**TMTC3, Dolichyl-phosphate-mannose--protein mannosyltransferase, Gallus gallus**

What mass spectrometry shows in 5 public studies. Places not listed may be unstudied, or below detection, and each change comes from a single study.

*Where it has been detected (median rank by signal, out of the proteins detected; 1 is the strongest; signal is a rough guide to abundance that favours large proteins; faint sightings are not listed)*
- midbrain | no. 2400 of 5800 (1 study)
- embryonic fibroblasts | no. 1600 of 2300 (1 study)
- chondrogenic micromass culture | no. 3200 of 5900 (1 study)
- liver | no. 3300 of 5300 (1 study)

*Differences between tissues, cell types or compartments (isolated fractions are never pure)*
- migrasomes (collagen) vs cell body, in Gallus gallus embryo cells: 3.5-fold higher (n=3)
- migrasomes (trypsin) vs cell body, in Gallus gallus embryo cells: 2.8-fold higher (n=2)